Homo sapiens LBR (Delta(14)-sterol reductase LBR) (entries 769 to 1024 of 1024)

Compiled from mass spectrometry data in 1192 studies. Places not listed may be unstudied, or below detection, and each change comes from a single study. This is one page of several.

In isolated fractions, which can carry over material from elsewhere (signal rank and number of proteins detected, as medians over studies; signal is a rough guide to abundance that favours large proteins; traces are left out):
apoptotic bodies, extracellular vesicles; rank 670 of 2200 (1 study)
neuroblastoma xenograft, plasma membrane; rank 930 of 4300 (1 study)
IMR-90 cells, insoluble fraction; rank 1200 of 7300 (1 study)
MRC-5 cells, membranes; rank 760 of 2800 (1 study)
cerebral cortex, microvessels; rank 1100 of 6100 (1 study)
KG-1a cells, SMA-resistant membranes; rank 760 of 2700 (1 study)
virions (Zaire ebolavirus with Homo sapiens); rank 860 of 3300 (1 study)
fibroblasts, nucleus (Homo sapiens with Murine respirovirus); rank 1200 of 6600 (1 study)
plasma cells, cell surface; rank 940 of 3500 (1 study)
HEK293 cells, chromatin; rank 1100 of 4500 (1 study)
16HBE14o- cells, microvesicles; rank 1000 of 3800 (1 study)
IMR-90 cells, soluble fraction; rank 1400 of 7100 (1 study)
pancreatic cancer cell lines, cell surface; rank 1000 of 3600 (1 study)
fibroblasts, nucleus; rank 1500 of 6600 (1 study)
iPSC-derived cardiac fibroblast matrix, decellularized extracellular matrix; rank 1500 of 5700 (1 study)
SW480 cells, culture medium; rank 1400 of 5100 (1 study)
PC-3 cells, membranes; rank 1300 of 4600 (1 study)
LAPC-4 cells, extracellular vesicles; rank 1500 of 5600 (1 study)
HEK293F cells, cytoplasm; rank 1600 of 5700 (1 study)
fibroblasts, organelles; rank 1900 of 6700 (1 study)

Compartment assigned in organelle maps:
endoplasmic reticulum; MRC-5 cells, liver, HEK293 cells, SGBS adipocytes, THP-1 cells, iNeurons
plasma membrane (UniProt gives nucleus and endoplasmic reticulum); U2OS cells, HCC827 cells, NCI-H322 cells

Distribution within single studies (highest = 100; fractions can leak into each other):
biliary tract cancer cell lines 100, liver cancer cell lines 55, haematopoietic and lymphoid cancer cell lines 43, stomach cancer cell lines 41, down to prostate cancer cell lines 21
HCC1187 cells 100, HCC1569 cells 90, HCC70 cells 76, BT-549 cells 73, down to MCF7 cells 42
HCC38 cells 100, CAL-51 cells 82, MDA-MB-157 cells 81, SUM149PT cells 76, down to HCC1419 cells 37
neural progenitor cells 100, induced pluripotent stem cells 64, cortical neurons 27
Kupffer cells 100, liver sinusoidal endothelial cells 27, hepatocytes 26, hepatic stellate cells 2
embryoid bodies 100, embryonic stem cells 60, foreskin fibroblasts 40
embryoid bodies 100, embryonic stem cells 76, foreskin fibroblasts 41
SUP-B15 cells cell surface 100, BEL-1 cells cell surface 99, KOPN-8 cells cell surface 97, RS4;11 cells cell surface 85, down to EBV B lymphoblastoid cells cell surface 45
SKM-1 cells 100, OCI-AML2 cells 95, SIG-M5 cells 89, ME-1 cells 82, down to HEL92.1.7 cells 36
SH-4 cells 100, RPMI-7951 cells 65, SK-MEL-3 cells 51, A375 cells 44, down to G-361 cells 20
Caco-2 cells membranes 100, PNT2 cells membranes 89, SK-BR-3 cells membranes 37
fractions of trophectoderm stem cells: nanovesicles 100, whole 51, extracellular vesicles 21
Jurkat cells 100, HEK293T cells 76, SK-N-AS cells 44, CAL-33 cells 35
stromal vascular fraction 100, white adipose tissue 37, adipocytes 31
Hep3B cells 100, PLC/PRF/5 cells 70, SNU-387 cells 62, Huh7 cells 57, down to SNU-182 cells 21
K562 cells 100, Jurkat cells 59, A431 cells 47, BLM cells 36, down to SK-MEL-2 cells 21
colorectal cancer cell lines culture medium 100, pancreatic cancer cell lines culture medium 87, lung cancer cell lines culture medium 62, cancer-associated fibroblasts culture medium 40
SW1990 cells 100, HPAC cells 52, AsPC-1 cells 37, MIA PaCa-2 cells 20, down to PANC-1 cells 6
NBL-S cells 100, SH-SY5Y cells 51, NLF cells 43
astrocytes 100, GIN31 cells 55, GIN8 cells 54, GIN28 cells 50
astrocytes membranes 100, GIN31 cells membranes 74, GIN8 cells membranes 71, GIN28 cells membranes 28
A2780 cells 100, CaOV3 cells 64, IGROV1 cells 53, KURAMOCHI cells 49, down to SK-OV-3 cells 29
fractions of neural stem cells: nucleus 100, whole 83, cytosol 16
NOMO-1 cells 100, K562 cells 43, MOLM-16 cells 31
MCF10A cells 100, MDA-MB-231 cells 61, BT-549 cells 40
fractions of HEK293T cells: REEP5-positive ER membrane vesicles 100, microsomes 16, whole 6
fractions of HEK293T cells: SEC61b-positive ER membrane vesicles 100, microsomes 18, whole 8
fractions of MDA-MB-231 cells: motile vesicles 100, blebbisomes 55, large extracellular vesicles 45, small extracellular vesicles 3

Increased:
human A1847 ovarian cancer cells | thalidomide-degrader-resistant vs parental | 1.5× (n=4)
human bone marrow-derived mesenchymal stromal cells expanded in culture | adipogenic differentiation (14 days) vs undifferentiated | 1.8× (n=5)
human C3A hepatocellular carcinoma cells | 3D culture vs 2D culture | 1.8× (n=3)
brain microvessels isolated from post-mortem human cortex | development group (neonates and infants) vs children and adults | 1.6× (n=10)
human cerebral organoids derived from stem cells | day 25 vs day 0 of differentiation | 1.9× (n=4)
colon tissue from colorectal cancer patients | colorectal cancer tumor vs adjacent normal tissue | 1.5× (n=45)
embryoid bodies differentiated from human H9 embryonic stem cells vs human H9 embryonic stem cells | embryoid body differentiation vs undifferentiated stem cells | 1.6× (n=3)
embryoid bodies differentiated from human HS980 embryonic stem cells vs human HS980 embryonic stem cells | embryoid body differentiation vs undifferentiated stem cells | 1.3× (n=3)
pan-cytokeratin-positive keratinocytes laser-microdissected from FFPE skin biopsies of people | toxic epidermal necrolysis vs healthy skin | 1.7× (n=5)
human HEK293T cells | cPDS vs untreated | 1.5× (n=5)
hepatic progenitor cells (day 9 of differentiation) derived from human embryonic stem cells | HNF4A DNA-binding domain deletion vs wild type, at day 9 | 1.9× (n=4)
human HL-60 cells | ATRA (10 µM, 72 h) vs no ATRA, wild type | 1.9× (n=2)
human HT-1080 cells | PSTK knockout vs wild type | 1.8× (n=5)
human HT-1080 cells | PSTK knockout vs wild type, both treated with BSO | 2× (n=5)
human imBMEP-A immortalized bone marrow erythroid progenitor cells | day 7 vs day 0 of differentiation | 2.6× (n=8)
human hiPSC-derived Ngn2-induced neurons vs human hiPSCs | Ngn2-induced neurons (18 days) vs hiPSCs | 2.3× (n=2)
H9 human embryonic stem cells differentiating into induced neurons by NGN2 induction | day 4 vs day 0 of neuronal differentiation | 1.3× (n=2)
day-12 induced neurons derived from human H9 embryonic stem cells | Torin vs untreated, in quintuple ER-phagy receptor knockout | 1.4× (n=3)
human induced pluripotent stem cells 201B7 vs human dermal fibroblasts HDF1388 in culture | iPSC 201B7 vs parental dermal fibroblasts | 3.3× (n=3)
human NGN3-inducible iPSC-derived neurons (NGN3m line) differentiated in culture | day 3 vs day 0 of doxycycline-induced NGN3 differentiation | 1.6× (n=3)
human NGN3-inducible iPSC-derived neurons (NGN3m line) differentiated in culture | day 5 vs day 0 of doxycycline-induced NGN3 differentiation | 1.7× (n=3)
human Ff-I01 iPSCs differentiated into hepatocyte-like cells in 2D culture | day 4 of differentiation vs day 0 iPSCs | 4.5× (n=2)
human Ff-I01 iPSCs differentiated into hepatocyte-like cells in 2D culture | day 7 of differentiation vs day 0 iPSCs | 3.5× (n=3)
human Ff-I01 iPSCs differentiated into hepatocyte-like cells in 2D culture | day 9 of differentiation vs day 0 iPSCs | 3.8× (n=3)
human Ff-I01 iPSCs differentiated into hepatocyte-like cells in 2D culture | day 11 of differentiation vs day 0 iPSCs | 4.5× (n=3); this study has 3 more such comparisons
liver tissue from patients with hepatocellular carcinoma | hepatocellular carcinoma tumor vs adjacent non-tumor tissue | 1.7× (n=124)
fresh-frozen tumour tissue from patients with liver or bile duct cancers | hepatocellular carcinoma vs intrahepatic cholangiocarcinoma on normal liver | 2.6× (n=6)
formalin-fixed paraffin-embedded liver tissue from patients with hepatocellular carcinoma | lymphocyte-rich hepatocellular carcinoma vs adjacent normal tissue | 1.7× (n=13)
immune cell-depleted cell pellets (tumor, hepatocyte and stromal cells) from liver tissue of patients with hepatocellular carcinoma | hepatocellular carcinoma tumor vs adjacent non-tumorous liver | 1.8× (n=29)
RIPA-soluble protein fraction of human liver tissue | alcohol-related cirrhosis vs healthy liver | 1.9× (n=11)
human LM3 hepatocellular carcinoma cells | MALAT1 knockdown vs negative control | 1.7× (n=3)
membrane proteins from human lung adenocarcinoma cell lines | CL1-5 cell line vs CL1-0 cell line | 1.5× (n=3)
human MCF7 breast cancer cells | long-term estrogen-deprived (LTED) vs parental, both serum-starved and unstimulated | 1.5× (n=3)
human MCF7 breast cancer cells | long-term estrogen-deprived (LTED) cells in their own estrogen-free medium vs parental cells in normal medium | 1.5× (n=3)
human MCF7 breast cancer cells | long-term estrogen deprivation vs parental regular medium | 1.7× (n=3)
monocyte-derived myeloid cells from healthy human blood donors | CAF-induced MDSC vs immature dendritic cells | 1.6× (n=3)
primary human myotubes differentiated in culture from skeletal muscle myoblasts in serum-free medium | IGF1 supplementation vs none, day 10 of differentiation | 1.9× (n=4)
3D neural stem cell spheroids derived from human SBAD2 iPSCs by neural induction vs human SBAD2 induced pluripotent stem cells | day 21 neural stem cells vs day 0 iPSCs | 2× (n=5)
formalin-fixed paraffin-embedded pancreas tissue from people | pancreatoblastoma vs normal | 1.6× (n=9)
laser-microdissected cells from formalin-fixed prostate tissue of a patient with signet ring cell carcinoma | signet ring carcinoma cells vs non-cancerous epithelial cells | 2.2× (n=3)
human induced pluripotent stem cell-derived retinal pigment epithelium monolayers | 48 h after enzymatic dissociation vs undissociated monolayer | 1.3× (n=3)
human RPE1 cells arrested in G1 with palbociclib | enlarged cells vs contact-inhibited cells, both in palbociclib for 6 days | 1.3× (n=3)
skin biopsies of human volunteers | skin incision vs contralateral non-incised skin | 2.5× (n=21)
full-thickness skin biopsies from leg wounds of healthy older adults | 2 days after wounding vs 1 day after wounding | 2.5× (n=14)
full-thickness skin biopsies from leg wounds of healthy older adults | 7 days after wounding vs 1 day after wounding | 2× (n=14)
sonicate fluid from arthroplasty components removed at revision surgery from people | periprosthetic joint infection vs non-infectious arthroplasty failure | 4.5× (n=24)
human pluripotent stem cells differentiating into cerebral organoids | 8 days vs 0 min of differentiation | 1.4× (n=4)
patient-derived SU-DIPGXIII diffuse midline glioma cells | FB23-2 (8 µM, 24 h) vs DMSO | 1.9× (n=3)
human thymus tissue | type B3 thymoma vs type A thymoma | quantified only in thymoma B3 (n=5)
human U1 promonocytic cells latently infected with HIV-1 | DON vs untreated | 1.4× (n=3)
human U1 promonocytic cells latently infected with HIV-1 | DON plus prostratin vs untreated | 1.4× (n=3)

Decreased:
human A549 lung adenocarcinoma cells | bleomycin (60 ug/mL, 72 h) vs DMSO control | 2× (n=5)
human A549 lung carcinoma cells | cisplatin vs dimethylformamide vehicle | 1.7× (n=5)
primary B cells isolated from human peripheral blood and cultured | EBV infection (2 days) vs uninfected | 1.4× (n=3)
primary B cells isolated from human peripheral blood and cultured | EBV infection (4 days) vs uninfected | 2× (n=3)
primary B cells isolated from human peripheral blood and cultured | EBV infection (7 days) vs uninfected | 1.8× (n=3)
primary B cells isolated from human peripheral blood and cultured | EBV infection (14 days) vs uninfected | 1.9× (n=3)
primary B cells isolated from human peripheral blood and cultured | EBV infection (28 days) vs uninfected | 1.8× (n=3)
high-abundance-protein-depleted serum from adult humans | COVID-19 patients vs healthy controls | 1.4× (n=7)
human BT-549 breast cancer cells vs human MCF-10A breast epithelial cells | BT-549 triple-negative breast cancer cells vs non-tumorigenic MCF-10A cells | 2.5× (n=9)
human cerebral organoids derived from stem cells | day 120 vs day 0 of differentiation | 1.6× (n=4)
cortical neurons differentiated from human induced pluripotent stem cells vs neural progenitor cells differentiated from human induced pluripotent stem cells | neurons vs neural progenitor cells | 3× (n=6)
10-week cortical organoids differentiated from human induced pluripotent stem cells vs human induced pluripotent stem cells (UCLiOO017-A-1 line) | cortical organoids (IDMA medium) vs undifferentiated iPSCs | 2.1× (n=3)
10-week cortical organoids differentiated from human induced pluripotent stem cells vs human induced pluripotent stem cells (UCLiOO017-A-1 line) | cortical organoids (BrainPhys medium) vs undifferentiated iPSCs | 4.3× (n=3)
cultured human cancer cells carrying mutant p53 R273H | p62 knockdown vs control shRNA | 2.4× (n=2)
cultured human cancer cells carrying mutant p53 R273H | p53 and p62 double knockdown vs control shRNA | 2.4× (n=2)
human neocortex-derived neuroepithelial stem cell cultures | 30 days of differentiation vs undifferentiated stem cells | 2.4× (n=3)
human neocortex-derived neuroepithelial stem cell cultures | 60 days of differentiation vs undifferentiated stem cells | 2.6× (n=3)
human neocortex-derived neuroepithelial stem cell cultures | 90 days of differentiation vs undifferentiated stem cells | 2.9× (n=3)
human neocortex-derived neuroepithelial stem cell cultures | 120 days of differentiation vs undifferentiated stem cells | 1.9× (n=2)
human foreskin fibroblast line hFF | SBDS siRNA vs AllStars control siRNA, 2 days | 1.3× (n=3)
human GSC456 glioblastoma stem cells | YRDC knockdown vs control knockdown, both in high threonine medium | 1.5× (n=4)
human HAP1 cells | USP18 knockout vs wild type, both treated with IFN | 1.6× (n=3)
human HAP1 cells | IFNα2a vs untreated, in USP18 knockout | 1.7× (n=3)
human HCC827 lung adenocarcinoma cells | gefitinib-resistant HCC827/GR vs parental HCC827 | 1.6× (n=3)
human HCT116 colorectal cancer cells | CSC-enriched spheroids in serum-free 3D culture vs adherent parental cells in serum-containing medium | 2.6× (n=3)
human hTERT RPE-1 retinal pigment epithelial cells | ionizing radiation-induced senescence vs proliferating cells | 4.7× (n=4)
NP-40-insoluble fraction of human IMR90 lung fibroblasts | replicative senescent vs proliferative | 2× (n=4)
NP-40-insoluble fraction of human IMR90 lung fibroblasts | replicative senescent vs proliferative, both ATP-supplemented | 1.9× (n=4)
NP-40-soluble fraction of human IMR90 lung fibroblasts | replicative senescent vs proliferative | 1.7× (n=4)
NP-40-soluble fraction of human IMR90 lung fibroblasts | replicative senescent vs proliferative, both ATP-supplemented | 1.8× (n=4)
total lysate of human IMR90 lung fibroblasts | replicative senescent vs proliferative | 1.8× (n=4)
proliferative early-passage human IMR90 lung fibroblasts | Inflachromene (5 days) vs untreated | 2× (n=3)
human IMR90 lung fibroblasts | replicative senescence vs proliferative cells | 1.6× (n=4)
human IMR90 lung fibroblasts | replicative senescence vs proliferative | 1.5× (n=4)
human IMR90 lung fibroblasts | replicative senescence vs proliferative, both treated with 8 uM Bortezomib for 4 h | 1.6× (n=4)
human H9 embryonic stem cell-derived induced neurons at day 12 of differentiation | FAM134C-GFP rescue vs double knockout without rescue | 1.5× (n=3)
human iPSC-derived cardiomyocytes | day 60 vs day 5 of maturation, wild type | 3.3× (n=3)
human iPSC-derived cardiomyocytes | day 60 vs day 5 of maturation, cTnC D65A mutant | 1.8× (n=3)
human iPSC-derived endothelial cells vs human induced pluripotent stem cells | iPSC-derived endothelial cells (day 21) vs undifferentiated iPSCs | 2.4× (n=3)
human induced pluripotent stem cells differentiated into keratinocytes in culture | passage 0 vs day 17 of differentiation | 1.6× (n=5)
human KOLF2.1J iPSCs differentiated into neurons in culture | day 14 of neuronal differentiation vs undifferentiated iPSCs | 2.4× (n=5)
human KOLF2.1J iPSCs differentiated into neurons in culture | day 21 of neuronal differentiation vs undifferentiated iPSCs | 2.7× (n=5)
human KOLF2.1J iPSCs differentiated into neurons in culture | day 28 of neuronal differentiation vs undifferentiated iPSCs | 4× (n=5)
human jejunal enteroids derived from adult stem cells | apical-out suspension culture vs Matrigel culture, both in differentiation medium for 6 days | 1.9× (n=4)
human JeKo-1 mantle cell lymphoma cells with CRISPR activation | RNF19B activation vs non-targeting control, both after CTL019 CAR-T cells | 2.3× (n=3)
human K029A melanoma cells | chronic BRAF-inhibitor resistant vs parental, both DMSO-treated | 1.6× (n=3)
lysosomes isolated by Lyso-IP from human K562 CRISPRi cells (total lysosomal extract) | MYLIP knockdown vs non-targeting control | 1.5× (n=3)
lysosomes isolated by Lyso-IP from human K562 CRISPRi cells (total lysosomal extract) | ATP6V1E1 knockdown vs non-targeting control | 1.3× (n=3)
human K562 chronic myeloid leukemia cells and their imatinib-resistant derivative ImR | imatinib-resistant ImR vs parental K562, both drug-free | 1.4× (n=4)
human LNCaP prostate cancer cells vs human RWPE-1 benign prostate epithelial cells | LNCaP prostate cancer cells vs benign RWPE-1 cells, both in MEM | 1.5× (n=3)
human LNCaP cells grown in charcoal-stripped serum medium | 10 nM R1881 vs ethanol vehicle | 1.9× (n=3)
monocyte-derived myeloid cells from healthy human blood donors vs monocytes from healthy human blood donors | M1 macrophages vs monocytes | 3.3× (n=3)
monocyte-derived myeloid cells from healthy human blood donors vs monocytes from healthy human blood donors | M2 macrophages vs monocytes | 3.3× (n=3)
human MDA-MB-231 breast cancer cells | palbociclib (7 days) vs DMSO, in serum-containing medium | 2.1× (n=2)
human MDA-MB-231 breast cancer cells | palbociclib (7 days) vs DMSO, serum-free medium for the last 24 h | 2.2× (n=3)
human MDA-MB-231 breast cancer cells vs human MCF-10A breast epithelial cells | MDA-MB-231 triple-negative breast cancer cells vs non-tumorigenic MCF-10A cells | 1.6× (n=9)
human NCI-H510 small cell lung cancer cells with doxycycline-inducible ONECUT2 | ONECUT2 induction with doxycycline vs uninduced | 1.5× (n=4)
hSYN1::dTomato-positive cells FACS-sorted from telencephalic organoids grown from human H9 dual reporter stem cells | day 120 vs day 40 in hSYN1::dTomato+ neurons | 1.7× (n=3)
pancreatic cells differentiated in vitro from human embryonic stem cell line HUES8 | day 59 duct-like organoids vs day 13 pancreatic progenitors | 1.4× (n=3)
human PaTu-8902 pancreatic cancer cells | 5 uM brequinar (7 days) vs DMSO | 1.4× (n=3)
human PC3 prostate cancer cells vs human RWPE-1 benign prostate epithelial cells | PC3 prostate cancer cells vs benign RWPE-1 cells, both in MEM | 2.9× (n=3)
human ReNcell neural stem cells differentiated into neurons | day 8 vs day 0 of neuronal induction, 2D culture | 1.7× (n=2)
human ReNcell neural stem cells differentiated into neurons | day 18 vs day 0 of neuronal induction, 2D culture | 2× (n=2)
human ReNcell neural stem cells differentiated into neurons | day 8 vs day 0 of neuronal induction, 3D culture | 1.8× (n=2)
human ReNcell neural stem cells differentiated into neurons | day 18 vs day 0 of neuronal induction, 3D culture | 2.2× (n=2)
human RPE1 cells arrested in G1 with palbociclib | palbociclib 6 days vs 2 days | 1.6× (n=3)
human SH-SY5Y neuroblastoma cells | retinoic acid (7 days) vs vehicle | 1.6× (n=3)
human SH-SY5Y neuroblastoma cells | retinoic acid then retinoic acid plus TPA in 3% FBS for 6 days vs undifferentiated | 2.5× (n=3)
human SUM159 breast cancer cells | MZ1-resistant vs parental | 1.8× (n=4)
intact dorsal forebrain-enriched telencephalic organoids grown from human H9 embryonic stem cells | day 60 vs day 40 | 1.4× (n=3)
human WI-38 fibroblast cells | aging vs control | 3.3×

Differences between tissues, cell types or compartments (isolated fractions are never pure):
Homo sapiens | primary adipocytes vs stromal vascular fraction | 3× lower (n=7)
archival FFPE triple-negative breast cancer tissue, laser-microdissected cellular neighborhoods | immune-enriched vs tumor-enriched cellular neighborhood | 2.3× higher (n=4)
Homo sapiens CD4+ T cells | nucleus vs cytosol, resting cells | 8.6× higher (n=3)
cortical brain tissue of healthy adult humans | isolated cerebral vessels vs bulk cortical tissue | 11× higher (n=4)
Homo sapiens | embryonic stem cells vs foreskin fibroblasts | 2.1× higher (n=3)
Homo sapiens | fibroblasts vs embryonic stem cells | 2.5× lower (n=3)
Homo sapiens | foreskin fibroblasts vs H9 embryonic stem cells | 1.5× lower (n=3)
Homo sapiens | foreskin fibroblasts vs HS980 embryonic stem cells | 1.9× lower (n=3)
Homo sapiens | HCT116 vs HCT15 cells, both with BSA vehicle | 1.5× lower (n=6)
Homo sapiens HEK293F cells | nuclear fraction vs cytoplasmic fraction | 11× higher (n=4)
human HEK293T cells expressing cleavable epitope-tagged REEP5 | microsomes vs cell lysate | 2.7× higher (n=3)
Homo sapiens | hepatic stellate cells vs hepatocytes | 9.7× lower (n=3)
Homo sapiens | HT-29 cells vs iPSCs | 1.5× higher (n=3)
Homo sapiens | HUVECs vs iPSCs | 2.9× lower (n=3)
Homo sapiens | hiPS cells vs HEK293 cells, both carrying inducible KRAB-dCas9 | 2.6× lower (n=3)
Homo sapiens iPSC-derived cortical neurons | neurites vs somata, wild-type ZNF804A | 1.6× lower (n=5)
Homo sapiens | KURAMOCHI vs NIHOVCAR3 cells | 1.7× higher (n=6)
sorted cells of the IDH1-mutant astrocytoma-derived line LGG275 after growth factor withdrawal | CD44-negative GLAST-negative oligodendrocyte-like cells vs CD44-positive GLAST-positive astrocyte-like cells | 1.9× higher (n=3)
Homo sapiens | low-density vs normal-density neutrophils, both from G-CSF-treated donors | 2.1× lower (n=6)
Homo sapiens | low-density vs normal-density neutrophils, both after surgery | 2.8× lower (n=4)
Homo sapiens | MCF-7 vs HEK293 cells | 6× lower (n=3)
extracellular vesicles from human MDA-MB-231 breast cancer cells | MoVes vs small EVs | 33× higher (n=3)
human neural stem cells | nucleus vs cytosol | 5.7× higher (n=4)
Homo sapiens | hSYN1::dTomato+ neurons vs SOX2::EGFP+ progenitors at day 60 | 1.4× lower (n=3)
Homo sapiens | hSYN1::dTomato+ neurons vs SOX2::EGFP+ progenitors at day 90 | 1.5× lower (n=3)
Homo sapiens | hSYN1::dTomato+ neurons vs SOX2::EGFP+ progenitors at day 120 | 1.4× lower (n=3)
Homo sapiens | islets vs exocrine tissue, non-pregnant | 1.9× lower (n=6)
Homo sapiens cell surface | RS4;11 B-ALL cells vs EBV B lymphoblastoid cells | 1.8× higher (n=3)
Homo sapiens | skull vs pelvis | 1.7× lower (n=15)
human SW480 colorectal cancer cells | small extracellular vesicles vs cell lysate | quantified only in SW480 lysate (n=3)
human SW480 colorectal cancer cells | small membrane-bound remnants vs cell lysate | quantified only in SW480 lysate (n=3)
human SW620 colorectal cancer cells | small membrane-bound remnants vs cell lysate | quantified only in SW620 lysate (n=3)
Homo sapiens trophectoderm stem cells | extracellular vesicles vs whole cell lysate | 2.2× lower (n=6)
Homo sapiens | whole adipose tissue vs stromal vascular fraction | 2× lower (n=7)

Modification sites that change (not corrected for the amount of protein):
K147 ubiquitination (GlyGly on lysine) (Q14739): human cultured cells used for NOD2 signaling experiments, enriched for ubiquitin remnant peptides | treated vs untreated | 6.7× lower (n=4)
K147 acetylation (Q14739): human HAP1 cells | HDAC3 knockout with catalytically inactive HDAC3 vs wild type | 1.6× lower (n=3)
K147 acetylation (Q14739): human JJN3 multiple myeloma cells | KANSL2 knockout vs wild type | 2.1× lower (n=4)
K190 ubiquitination (diGly remnant on lysine) (Q14739): human SH-SY5Y cells | CCNF knockout vs wild type | 1.8× higher (n=4)
K524 acetylation (Q14739): human HAP1 cells | HDAC3 knockout with catalytically inactive HDAC3 vs wild type | 1.3× lower (n=3)
K594 acetylation (Q14739): human JJN3 multiple myeloma cells | KANSL2 knockout vs wild type | 1.5× lower (n=4)
S101 phosphorylation (Q14739): human NCI-H358 lung cancer cells | MRTX1257 (72 h) vs DMSO | 1.5× lower (n=4)
S101 phosphorylation (Q14739): human retinal pigment epithelial cells | okadaic acid vs untreated | 2.1× higher (n=3)
S101 phosphorylation (Q14739): human pluripotent stem cells differentiating into cerebral organoids | 8 days vs 0 min of differentiation | 1.7× higher (n=4)
S128 phosphorylation (Q14739): human MM.1S multiple myeloma cells | 18 nM carfilzomib (24 h) vs DMSO | 8.4× lower (n=3)
S128 phosphorylation (Q14739): human PANC-1 pancreatic carcinoma cells | vvDD-IL2 vaccinia virus infection vs mock | 2× higher (n=4)
S156 phosphorylation (Q14739): human cardiac myocytes (HCM) in culture | 10% serum (10 min) vs untreated | 19× higher (n=4)
S167 phosphorylation (Q14739): human MM.1S multiple myeloma cells | 18 nM carfilzomib (24 h) vs DMSO | 17× lower (n=3)
S182 phosphorylation (Q14739): human retinal pigment epithelial cells | okadaic acid vs untreated | 3.5× higher (n=3)
S59 phosphorylation (Q14739): human Jurkat T cells | activation for 15 min vs unstimulated | 3.5× higher (n=3)
S59 phosphorylation (Q14739): human Jurkat T cells | activation for 6 h vs unstimulated | 2.5× higher (n=3)
S59 phosphorylation (Q14739): human Jurkat T cells | activation for 18 h vs unstimulated | 2.2× higher (n=3)
S67 phosphorylation (Q14739): human Jurkat T cells | activation for 6 h vs unstimulated | 2.8× higher (n=3)
S67 phosphorylation (Q14739): human retinal pigment epithelial cells | okadaic acid vs untreated | 2.2× higher (n=3)
S67 phosphorylation (Q14739): human pluripotent stem cells differentiating into cerebral organoids | 8 days vs 0 min of differentiation | 2× higher (n=4)
S69 phosphorylation (Q14739): human OVCAR-8 ovarian cancer cells | brigatinib (2.5 µM, 24 h) vs untreated | 1.6× lower (n=3)
S70 phosphorylation (Q14739): human Jurkat T cells | activation for 18 h vs unstimulated | 4.1× lower (n=3)
S71 phosphorylation (Q14739): human Jurkat T cells | activation for 15 min vs unstimulated | 2.9× lower (n=3)
S71 phosphorylation (Q14739): human Jurkat T cells | activation for 18 h vs unstimulated | 2.6× lower (n=3)
S71 phosphorylation (Q14739): human retinal pigment epithelial cells | USP7 inhibitor (4 h) vs untreated | 1.4× lower (n=2)
S71 phosphorylation (Q14739): human retinal pigment epithelial cells | okadaic acid vs untreated | 1.6× lower (n=3)
S73 phosphorylation (Q14739): human OVCAR-8 ovarian cancer cells | brigatinib (2.5 µM, 24 h) vs untreated | 1.7× lower (n=3)
S82 phosphorylation (Q14739): human Jurkat T cells | activation for 18 h vs unstimulated | 2.1× lower (n=3)
S97 phosphorylation (Q14739): human 59M ovarian cancer cells | CT45 siRNA vs control siRNA, carboplatin | 76× lower (n=4)
S97 phosphorylation (Q14739): human A549-ACE2 cells | SARS-CoV-2 infection (24 h) vs mock | 2.1× lower (n=3)
S97 phosphorylation (Q14739): human NCI-H358 lung cancer cells | MRTX1257 (72 h) vs DMSO | 1.4× lower (n=4)
S97 phosphorylation (Q14739): human HCT116 cells | Salmonella infection (30 min) vs uninfected | 1.5× higher (n=3)
S97 phosphorylation (Q14739): human MIA PaCa-2 pancreatic cancer cells | MRTX1257 (24 h) vs DMSO | 1.6× lower (n=4)
S97 phosphorylation (Q14739): human pancreatic ductal adenocarcinoma cells | copanlisib (24 h) vs vehicle control (24 h) | 1.8× lower (n=3)
S97 phosphorylation (Q14739): human pancreatic ductal adenocarcinoma cells | copanlisib plus subasumstat (24 h) vs vehicle control (24 h) | 1.7× lower (n=3)
S97 phosphorylation (Q14739): human retinal pigment epithelial cells | okadaic acid vs untreated | 3.3× higher (n=3)
S97 phosphorylation (Q14739): human RPE1 epithelial cells | DYRK1B-SFB overexpression (doxycycline, 36 h) vs DYRK1B control line | 1.3× higher (n=2)
S97 phosphorylation (Q14739): human RPE-1 retinal pigment epithelial cells | DYRK1A(WT)-SFB overexpression vs parental | 1.4× lower (n=4)
S97 phosphorylation (Q14739): human RPE-1 retinal pigment epithelial cells | kinase-dead DYRK1A(K188R)-SFB vs wild-type DYRK1A-SFB overexpression | 1.3× higher (n=4)
S97 phosphorylation (Q14739): human skin-derived mast cells cultured from skin | SCF (30 min) vs untreated | 3.8× lower (n=3)
S97 phosphorylation (Q14739): human skin-derived mast cells cultured from foreskin tissue | SCF (30 min) vs untreated | 3.8× lower (n=3)
S97 phosphorylation (Q14739): human pluripotent stem cells differentiating into cerebral organoids | 8 days vs 0 min of differentiation | 1.4× higher (n=4)
S99 phosphorylation (Q14739): human NCI-H358 lung cancer cells | MRTX1257 (72 h) vs DMSO | 1.7× lower (n=4)
S99 phosphorylation (Q14739): human RPE1 epithelial cells | DYRK1B-SFB overexpression (doxycycline, 36 h) vs DYRK1B control line | 1.4× higher (n=2)
S99 phosphorylation (Q14739): human skin-derived mast cells cultured from skin | SCF (30 min) vs untreated | 2× higher (n=3)
S99 phosphorylation (Q14739): human skin-derived mast cells cultured from foreskin tissue | SCF (30 min) vs untreated | 2× higher (n=3)
S99 phosphorylation (Q14739): human pluripotent stem cells differentiating into cerebral organoids | 8 days vs 0 min of differentiation | 1.5× higher (n=4)
T118 phosphorylation (Q14739): human A549 cells | HBSS starvation (1 h) vs fed DMEM | 2.8× lower (n=6)
T68 and/or S69 phosphorylation (Q14739): human U2OS cells | SP600125 (10 µM, 48 h) vs DMSO | 1.4× lower (n=3)